## Lin7a Protein lin-7 homolog A in Rattus norvegicus [Q9Z250]

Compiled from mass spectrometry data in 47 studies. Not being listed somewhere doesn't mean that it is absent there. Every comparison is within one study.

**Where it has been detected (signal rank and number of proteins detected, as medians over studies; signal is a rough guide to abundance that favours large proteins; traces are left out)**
medial prefrontal cortex — #500 of 4500 (1 study)
cerebellum molecular layer — #580 of 5100 (1 study)
visual cortex — #430 of 1900 (1 study)
cerebral cortex — #640 of 3900 (1 study)
neocortex — #620 of 3300 (1 study)
brain — #730 of 3100 (8 studies, middle half 630 to 1000)
medial amygdala — #1100 of 4500 (1 study)
frontal cortex — #1200 of 5800 (2 studies, 490 to 2000)
cortical neurons — #1100 of 4700 (1 study)
cerebellar white matter — #1200 of 4900 (1 study)
kidney — #1400 of 6200 (4 studies, 1200 to 4000)
hippocampus — #1200 of 4200 (10 studies, middle half 620 to 1500)
INS-1 832/13 cells — #1100 of 3200 (1 study)
INS-1E cells — #2100 of 10000 (1 study)
spinal cord — #1800 of 6600 (3 studies, 1300 to 3500)
lung — #1600 of 5100 (1 study)
nucleus accumbens — #1700 of 5900 (2 studies, 1600 to 1900)
bone marrow mesenchymal stromal cells — #2000 of 7300 (1 study)
liver — #1600 of 3500 (8 studies, middle half 1500 to 1800)
spermatids — #1800 of 4200 (1 study)
cultured neuronal cells — #2200 of 6300 (1 study)
testis — #1700 of 2900 (3 studies, 1400 to 2200)
lateral septum — #2100 of 3800 (1 study)
trigeminal ganglion — #2400 of 4800 (1 study)
spermatocytes — #2300 of 4300 (1 study)
INS-1 cells — #3500 of 5000 (1 study)

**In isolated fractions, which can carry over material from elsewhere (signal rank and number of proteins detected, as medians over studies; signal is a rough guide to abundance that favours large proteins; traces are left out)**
brain, synaptic vesicles — #490 of 2300 (2 studies, 330 to 660)
INS-1E cells, nucleus — #1400 of 9300 (1 study)
hippocampus, synaptoneurosomes — #940 of 3800 (1 study)
frontal cortex, synaptosomes — #1900 of 6700 (1 study)
INS-1E cells, membranes — #2400 of 9300 (1 study)

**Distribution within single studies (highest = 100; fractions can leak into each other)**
brain 100, liver 22, testis 13, lung 5
kidney 100, lung 77, testis 53, skeletal muscle 28
fractions of INS-1E cells: nucleus 100, whole 45, membranes 33, cytoplasm 23

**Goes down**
ZSF1 obese HFpEF vs WKY control [liver of rats]: 1.9× (n=5)

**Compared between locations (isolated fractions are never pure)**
brain vs liver [Rattus norvegicus]: 3.2× higher (n=3)
cytoplasm vs total lysate [Rattus norvegicus INS-1E cells]: 2.4× lower (n=3)
membrane fraction vs total lysate [Rattus norvegicus INS-1E cells]: 1.6× lower (n=3)
nucleus vs total lysate [Rattus norvegicus INS-1E cells]: 2× higher (n=3)
liver vs brain [Rattus norvegicus]: 4.5× lower (n=8, technical repeats)
leg muscle vs kidney [Rattus norvegicus]: 3.4× lower (n=4)
testis vs kidney [Rattus norvegicus]: 1.8× lower (n=4)